Plcg1 (1-phosphatidylinositol 4,5-bisphosphate phosphodiesterase gamma-1), Rattus norvegicus [P10686]

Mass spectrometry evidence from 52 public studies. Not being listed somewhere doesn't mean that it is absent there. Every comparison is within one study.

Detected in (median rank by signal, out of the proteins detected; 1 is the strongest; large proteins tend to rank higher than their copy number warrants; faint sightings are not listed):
- heart primordium — rank 840 of 7200 (1 study)
- lateral septum — rank 690 of 3800 (1 study)
- primitive heart tube — rank 1300 of 7100 (1 study)
- RCS cells — rank 1000 of 3400 (1 study)
- cortical neurons — rank 1200 of 4700 (1 study)
- neurointermediate lobe of pituitary — rank 1600 of 7400 (2 studies, 1300 to 1800)
- thymus — rank 1200 of 3800 (1 study)
- lung — rank 1600 of 5100 (3 studies, 1200 to 2200)
- trigeminal ganglion — rank 1600 of 4800 (1 study)
- left atrium — rank 1800 of 5600 (1 study)
- right atrium — rank 1800 of 5700 (1 study)
- medial prefrontal cortex — rank 1700 of 4500 (1 study)
- cardiomyocytes — rank 1900 of 5500 (1 study)
- spinal cord — rank 2100 of 6200 (3 studies, 950 to 4300)
- right ventricle — rank 1900 of 5300 (1 study)
- heart ventricle — rank 1200 of 2100 (1 study)
- nucleus accumbens — rank 2100 of 5900 (2 studies, 2000 to 2200)
- skeletal muscle — rank 1600 of 3400 (1 study)
- INS-1 832/13 cells — rank 1600 of 3200 (1 study)
- medial amygdala — rank 1900 of 4500 (1 study)
- cerebellar white matter — rank 2000 of 4900 (1 study)
- PC12 cells — rank 1500 of 2900 (2 studies, 1200 to 1900)
- left ventricle — rank 2100 of 5400 (1 study)
- cerebellum molecular layer — rank 2100 of 5100 (1 study)
- frontal cortex — rank 2300 of 5800 (2 studies, 2200 to 2400)
- brain — rank 1700 of 3200 (3 studies, 1400 to 3000)
- heart left ventricle — rank 1900 of 3400 (1 study)
- INS-1E cells — rank 3300 of 10000 (1 study)
- heart — rank 2600 of 6400 (3 studies, 2000 to 2700)
- astrocytes — rank 2000 of 3700 (1 study)
- ovary — rank 1700 of 2400 (1 study)
- hippocampus — rank 2500 of 5200 (6 studies, 1700 to 3200)
- cultured neuronal cells — rank 2800 of 6300 (1 study)
- kidney — rank 3200 of 7300 (3 studies, 1700 to 3800)
- cerebral cortex — rank 2400 of 3900 (1 study)
- Sertoli cells — rank 2800 of 4400 (1 study)
- bone marrow mesenchymal stromal cells — rank 4000 of 7300 (1 study)
- INS-1 cells — rank 3300 of 5000 (1 study)
- glomerulus — rank 3700 of 6200 (1 study)
- liver — rank 3200 of 4600 (3 studies, 2000 to 4100)
- NR8383 cells — rank 3700 of 6000 (1 study)
- testis — rank 3800 of 5600 (1 study)

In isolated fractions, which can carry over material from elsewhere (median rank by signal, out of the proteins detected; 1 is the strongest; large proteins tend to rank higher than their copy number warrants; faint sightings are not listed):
- INS-1E cells, cytoplasm — rank 1700 of 6800 (1 study)

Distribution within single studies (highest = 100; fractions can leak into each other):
- skeletal muscle 100, lung 45, kidney 26, testis 21
- fractions of INS-1E cells: cytoplasm 100, whole 35, nucleus 5, membranes 3

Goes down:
- angiotumoroid (tumor cells plus microvascular fragments) vs tumor cell spheroid — angiotumoroids of primary rat breast tumor cells co-cultured with adipose-derived microvascular fragments in low-attachment culture vs spheroids of primary rat breast tumor cells grown in low-attachment culture — 1.8× (n=4)
- 3 days of differentiation vs undifferentiated myoblasts — membrane-enriched fraction of rat L6 myoblast cell line differentiated into myotubes — 1.6× (n=3)
- 7-day myotubes vs undifferentiated myoblasts — membrane-enriched fraction of rat L6 myoblast cell line differentiated into myotubes — 1.7× (n=3)
- Torin1 vs untreated, Fam134a knockout — rat RCS chondrosarcoma cells — 1.5× (n=4)

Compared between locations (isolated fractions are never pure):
- cytoplasm vs total lysate — Rattus norvegicus INS-1E cells — 2× higher (n=3)
- membrane fraction vs total lysate — Rattus norvegicus INS-1E cells — 11× lower (n=3)
- nucleus vs total lysate — Rattus norvegicus INS-1E cells — 6.8× lower (n=3)
- lung vs kidney — Rattus norvegicus — 1.6× higher (n=4)
- leg muscle vs kidney — Rattus norvegicus — 2.8× higher (n=4)